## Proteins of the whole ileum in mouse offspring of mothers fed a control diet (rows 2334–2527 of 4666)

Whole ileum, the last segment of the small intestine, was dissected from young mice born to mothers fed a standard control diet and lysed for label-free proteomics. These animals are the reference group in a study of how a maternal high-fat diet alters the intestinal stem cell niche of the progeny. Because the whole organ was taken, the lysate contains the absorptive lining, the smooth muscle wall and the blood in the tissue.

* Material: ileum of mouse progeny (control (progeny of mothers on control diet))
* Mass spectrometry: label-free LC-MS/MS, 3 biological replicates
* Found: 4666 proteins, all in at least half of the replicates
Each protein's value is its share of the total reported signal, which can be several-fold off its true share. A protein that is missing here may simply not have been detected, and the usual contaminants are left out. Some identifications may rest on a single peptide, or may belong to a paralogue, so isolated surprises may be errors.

| gene | protein | amount (ppm) |
| --- | --- | --- |
| Smarcd2 | SWI/SNF-related matrix-associated actin-dependent regulator of chromatin subfamily D member 2 | 23 |
| Fau | Ubiquitin-like FUBI-ribosomal protein eS30 fusion protein | 23 |
| Cap2 | Adenylyl cyclase-associated protein 2 | 22 |
| Ppp1cc | Serine/threonine-protein phosphatase PP1-gamma catalytic subunit | 22 |
| Tmem205 | Transmembrane protein 205 | 22 |
| Mrps17 | Small ribosomal subunit protein uS17m | 22 |
| Cbr4 | 3-oxoacyl-[acyl-carrier-protein] reductase | 22 |
| Rfc2 | Replication factor C subunit 2 | 22 |
| Slc51b | Organic solute transporter subunit beta | 22 |
| Atxn10 | Ataxin-10 | 22 |
| Araf | Serine/threonine-protein kinase A-Raf | 22 |
| Nub1 | NEDD8 ultimate buster 1 | 22 |
| mt-Nd3 | NADH-ubiquinone oxidoreductase chain 3 | 22 |
| Eif2ak2 | Interferon-induced, double-stranded RNA-activated protein kinase | 22 |
| Atg7 | Ubiquitin-like modifier-activating enzyme ATG7 | 22 |
| Gcdh | Glutaryl-CoA dehydrogenase, mitochondrial | 22 |
| Rheb | GTP-binding protein Rheb | 22 |
| Prpf38a | Pre-mRNA-splicing factor 38A | 22 |
| Mrpl12 | Large ribosomal subunit protein bL12m | 22 |
| RtcA | RNA 3'-terminal phosphate cyclase | 22 |
| Nfs1 | Cysteine desulfurase | 22 |
| Mbnl2 | Muscleblind-like protein 2 | 22 |
| Lsm4 | U6 snRNA-associated Sm-like protein LSm4 | 22 |
| Vkorc1 | Vitamin K epoxide reductase complex subunit 1 | 22 |
| Edc4 | Enhancer of mRNA-decapping protein 4 | 22 |
| B2m | Beta-2-microglobulin | 22 |
| Vps25 | Vacuolar protein-sorting-associated protein 25 | 22 |
| Vbp1 | Prefoldin subunit 3 | 22 |
| Dnajc11 | DnaJ homolog subfamily C member 11 | 22 |
| Alg5 | Dolichyl-phosphate beta-glucosyltransferase | 22 |
| Papola | Poly(A) polymerase alpha | 22 |
| Snx27 | Sorting nexin-27 | 22 |
| Mapre2 | Microtubule-associated protein RP/EB family member 2 | 22 |
| Alg2 | Alpha-1,3/1,6-mannosyltransferase ALG2 | 22 |
| Mrpl21 | Large ribosomal subunit protein bL21m | 22 |
| Cybc1 | Cytochrome b-245 chaperone 1 | 22 |
| Tmem30b | Cell cycle control protein 50B | 21 |
| Tmem214 | Transmembrane protein 214 | 21 |
| Col6a1 | Collagen alpha-1(VI) chain | 21 |
| Kif13a | Kinesin-like protein KIF13A | 21 |
| Acsf3 | Malonate--CoA ligase ACSF3, mitochondrial | 21 |
| Exoc4 | Exocyst complex component 4 | 21 |
| Ifit1 | Antiviral innate immune response effector IFIT1 | 21 |
| Srrm1 | Serine/arginine repetitive matrix protein 1 | 21 |
| Nat8f1 | N-acetyltransferase 8F1 | 21 |
| Cops7a | COP9 signalosome complex subunit 7a | 21 |
| Arpc5l | Actin-related protein 2/3 complex subunit 5-like protein | 21 |
| Rnase4 | Ribonuclease 4 | 21 |
| Nudt4 | Diphosphoinositol polyphosphate phosphohydrolase 2 | 21 |
| Vmp1 | Vacuole membrane protein 1 | 21 |
| Herc4 | Probable E3 ubiquitin-protein ligase HERC4 | 21 |
| Rmdn3 | Regulator of microtubule dynamics protein 3 | 21 |
| Mapk9 | Mitogen-activated protein kinase 9 | 21 |
| Pnpla6 | Patatin-like phospholipase domain-containing protein 6 | 21 |
| Mrps9 | Small ribosomal subunit protein uS9m | 21 |
| Mrpl14 | Large ribosomal subunit protein uL14m | 21 |
| Acap2 | Arf-GAP with coiled-coil, ANK repeat and PH domain-containing protein 2 | 21 |
| Pelp1 | Proline-, glutamic acid- and leucine-rich protein 1 | 21 |
| Farp2 | FERM, ARHGEF and pleckstrin domain-containing protein 2 | 21 |
| Nt5c2 | Cytosolic purine 5'-nucleotidase | 21 |
| Ube4a | Ubiquitin conjugation factor E4 A | 21 |
| Irf6 | Interferon regulatory factor 6 | 21 |
| Nudt19 | Acyl-coenzyme A diphosphatase NUDT19 | 21 |
| Ppm1g | Protein phosphatase 1G | 21 |
| H2-T3 | H-2 class I histocompatibility antigen, TLA(B) alpha chain | 21 |
| Clybl | Citramalyl-CoA lyase, mitochondrial | 21 |
| Wdfy1 | WD repeat and FYVE domain-containing protein 1 | 21 |
| Brox | BRO1 domain-containing protein BROX | 21 |
| Mon2 | Protein MON2 homolog | 21 |
| Stx12 | Syntaxin-12 | 21 |
| Tollip | Toll-interacting protein | 20 |
| Uqcrh | Cytochrome b-c1 complex subunit 6, mitochondrial | 20 |
| Slc5a11 | Sodium/myo-inositol cotransporter 2 | 20 |
| Mptx1 | Mucosal pentraxin | 20 |
| Poldip2 | Polymerase delta-interacting protein 2 | 20 |
| Msh2 | DNA mismatch repair protein Msh2 | 20 |
| Inhca | Inhibitor of carbonic anhydrase | 20 |
| Nfkb2 | Nuclear factor NF-kappa-B p100 subunit | 20 |
| Cox20 | Cytochrome c oxidase assembly protein COX20, mitochondrial | 20 |
| Mlycd | Malonyl-CoA decarboxylase, mitochondrial | 20 |
| Krtcap2 | Dolichyl-diphosphooligosaccharide--protein glycosyltransferase subunit KCP2 | 20 |
| Tor1aip1 | Torsin-1A-interacting protein 1 | 20 |
| Arhgap27 | Rho GTPase-activating protein 27 | 20 |
| Serhl | Serine hydrolase-like protein | 20 |
| Cpsf2 | Cleavage and polyadenylation specificity factor subunit 2 | 20 |
| Kyat3 | Kynurenine--oxoglutarate transaminase 3 | 20 |
| Chkb | Choline/ethanolamine kinase | 20 |
| Cbx3 | Chromobox protein homolog 3 | 20 |
| Smc2 | Structural maintenance of chromosomes protein 2 | 20 |
| Atp5mc2 | ATP synthase F(0) complex subunit C2, mitochondrial | 20 |
| Slk | STE20-like serine/threonine-protein kinase | 20 |
| Cds1 | Phosphatidate cytidylyltransferase 1 | 20 |
| Fermt1 | Fermitin family homolog 1 | 20 |
| Marchf5 | E3 ubiquitin-protein ligase MARCHF5 | 20 |
| Tnpo3 | Transportin-3 | 20 |
| Hint2 | Adenosine 5'-monophosphoramidase HINT2 | 20 |
| Rgn | Regucalcin | 20 |
| Mtpn | Myotrophin | 20 |
| Mtor | Serine/threonine-protein kinase mTOR | 20 |
| Rbm8a | RNA-binding protein 8A | 20 |
| Bclaf1 | Bcl-2-associated transcription factor 1 | 20 |
| Tmx2 | Thioredoxin-related transmembrane protein 2 | 20 |
| Mrps2 | Small ribosomal subunit protein uS2m | 20 |
| Man2c1 | Alpha-mannosidase 2C1 | 20 |
| Luc7l3 | Luc7-like protein 3 | 20 |
| Q8WUR0 | Protein C19orf12 homolog | 20 |
| Tprkb | EKC/KEOPS complex subunit Tprkb | 20 |
| Sap18 | Histone deacetylase complex subunit SAP18 | 20 |
| Dpp7 | Dipeptidyl peptidase 2 | 20 |
| Timm13 | Mitochondrial import inner membrane translocase subunit Tim13 | 20 |
| Txndc12 | Thioredoxin domain-containing protein 12 | 20 |
| Gabpa | GA-binding protein alpha chain | 20 |
| Cryz | Quinone oxidoreductase | 20 |
| Mrpl1 | Large ribosomal subunit protein uL1m | 20 |
| Cept1 | Choline/ethanolaminephosphotransferase 1 | 20 |
| Clpp | ATP-dependent Clp protease proteolytic subunit, mitochondrial | 20 |
| Rbm25 | RNA-binding protein 25 | 20 |
| Ube3a | Ubiquitin-protein ligase E3A | 19 |
| Zbtb43 | Zinc finger and BTB domain-containing protein 43 | 19 |
| Bax | Apoptosis regulator BAX | 19 |
| Calml4 | Calmodulin-like protein 4 | 19 |
| Fuca1 | Tissue alpha-L-fucosidase | 19 |
| Gpaa1 | GPI-anchor transamidase component GPAA1 | 19 |
| Klc1 | Kinesin light chain 1 | 19 |
| Prps2 | Ribose-phosphate pyrophosphokinase 2 | 19 |
| Cyp2b19 | Cytochrome P450 2B19 | 19 |
| Ncstn | Nicastrin | 19 |
| Eea1 | Early endosome antigen 1 | 19 |
| Gar1 | H/ACA ribonucleoprotein complex subunit 1 | 19 |
| Tnpo2 | Transportin-2 | 19 |
| Setd3 | Actin-histidine N-methyltransferase | 19 |
| Sirt2 | NAD-dependent protein deacetylase sirtuin-2 | 19 |
| Psmg2 | Proteasome assembly chaperone 2 | 19 |
| Pofut1 | GDP-fucose protein O-fucosyltransferase 1 | 19 |
| Dock1 | Dedicator of cytokinesis protein 1 | 19 |
| Tax1bp3 | Tax1-binding protein 3 | 19 |
| Exoc2 | Exocyst complex component 2 | 19 |
| Hectd1 | E3 ubiquitin-protein ligase HECTD1 | 19 |
| Wdr5 | WD repeat-containing protein 5 | 19 |
| Rhoc | Rho-related GTP-binding protein RhoC | 19 |
| Dpp9 | Dipeptidyl peptidase 9 | 19 |
| Pgap1 | GPI inositol-deacylase | 19 |
| Mrpl13 | Large ribosomal subunit protein uL13m | 19 |
| Gapvd1 | GTPase-activating protein and VPS9 domain-containing protein 1 | 18 |
| Nup160 | Nuclear pore complex protein Nup160 | 18 |
| Gphn | Gephyrin | 18 |
| Adgrg7 | Adhesion G-protein coupled receptor G7 | 18 |
| Cyp2c40 | Cytochrome P450 2C40 | 18 |
| Thrap3 | Thyroid hormone receptor-associated protein 3 | 18 |
| Pex14 | Peroxisomal membrane protein PEX14 | 18 |
| Tars2 | Threonine--tRNA ligase, mitochondrial | 18 |
| Nadk2 | NAD kinase 2, mitochondrial | 18 |
| Tbc1d23 | TBC1 domain family member 23 | 18 |
| Elmo3 | Engulfment and cell motility protein 3 | 18 |
| Sympk | Symplekin | 18 |
| Agmat | Guanidino acid hydrolase, mitochondrial | 18 |
| Rdh14 | Retinol dehydrogenase 14 | 18 |
| Pnn | Pinin | 18 |
| Ampd2 | AMP deaminase 2 | 18 |
| Trip12 | E3 ubiquitin-protein ligase TRIP12 | 18 |
| Psip1 | PC4 and SFRS1-interacting protein | 18 |
| H6pd | GDH/6PGL endoplasmic bifunctional protein | 18 |
| Mgat2 | Alpha-1,6-mannosyl-glycoprotein 2-beta-N-acetylglucosaminyltransferase | 18 |
| Atp6v0a2 | V-type proton ATPase 116 kDa subunit a 2 | 18 |
| Map4 | Microtubule-associated protein 4 | 18 |
| Smap1 | Stromal membrane-associated protein 1 | 18 |
| Fech | Ferrochelatase, mitochondrial | 18 |
| H2-Eb1 | H-2 class II histocompatibility antigen, E-B beta chain | 18 |
| Wdr77 | Methylosome protein WDR77 | 18 |
| Nt5e | 5'-nucleotidase | 18 |
| Dnah12 | Dynein axonemal heavy chain 12 | 18 |
| Tmtc3 | Protein O-mannosyl-transferase TMTC3 | 18 |
| Ghitm | Growth hormone-inducible transmembrane protein | 18 |
| Srp9 | Signal recognition particle 9 kDa protein | 18 |
| Slc67a1 | Solute carrier family 22 member 18 | 18 |
| Fbxo22 | F-box only protein 22 | 18 |
| Deptor | DEP domain-containing mTOR-interacting protein | 18 |
| Stk4 | Serine/threonine-protein kinase 4 | 18 |
| Ube2z | Ubiquitin-conjugating enzyme E2 Z | 18 |
| Rraga | Ras-related GTP-binding protein A | 18 |
| Supv3l1 | ATP-dependent RNA helicase SUPV3L1, mitochondrial | 18 |
| Galnt1 | Polypeptide N-acetylgalactosaminyltransferase 1 | 18 |
| Babam2 | BRISC and BRCA1-A complex member 2 | 18 |
| Gimap1 | GTPase IMAP family member 1 | 18 |
| Kdm1a | Lysine-specific histone demethylase 1A | 18 |
| Faf1 | FAS-associated factor 1 | 18 |
| Adipoq | Adiponectin | 18 |
| Hspbp1 | Hsp70-binding protein 1 | 18 |
| Pcyt1a | Choline-phosphate cytidylyltransferase A | 18 |
| Baz1a | Bromodomain adjacent to zinc finger domain protein 1A | 17 |
| Ik | Protein Red | 17 |
| Ptms | Parathymosin | 17 |
| Rnps1 | RNA-binding protein with serine-rich domain 1 | 17 |
| Znf207 | BUB3-interacting and GLEBS motif-containing protein ZNF207 | 17 |